== Metabolites identified in pooled tissues of the oak Quercus aliena var. acutiserrata ==

Quercus aliena var. acutiserrata is an East Asian deciduous oak. Extracts from several of its tissues were analysed together by liquid chromatography with tandem mass spectrometry. Compounds were named by matching fragment spectra to reference libraries, so they are tentative identifications rather than confirmations against standards.

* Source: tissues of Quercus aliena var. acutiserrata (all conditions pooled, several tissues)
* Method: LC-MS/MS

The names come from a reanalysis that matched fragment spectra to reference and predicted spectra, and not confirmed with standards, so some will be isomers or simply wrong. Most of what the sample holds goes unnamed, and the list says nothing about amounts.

3-O-Methylquercetin; 4-Oxododecanedioic acid; 5'-Methylthioadenosine; Caffeoylquinic acid; Chebulic acid; Chlorogenic acid; Choline; Citric acid; Coniferyl aldehyde; Cryptochlorogenic acid; Dehydroascorbic acid; Dihydroactinidiolide; Dihydrokaempferol; Ellagic acid; Epigallocatechin; Eudesmin; Gallic acid; Glutamic acid; Glutamine; Jasmonic acid; Malic acid; Methyl gallate; N-Acetylphenylalanine.
N-Acetyltryptophan; Pantothenic acid; Phenylalanine; Pyridoxine; Riboflavin; Sakuranetin; Syringaldehyde; Tryptophan.

Several of the compounds belong to the gallic acid family: gallic acid, methyl gallate, ellagic acid and chebulic acid. These are building blocks or breakdown products of hydrolysable tannins, which are abundant in oaks. Because the tissues were pooled, the list cannot say which organ any compound comes from.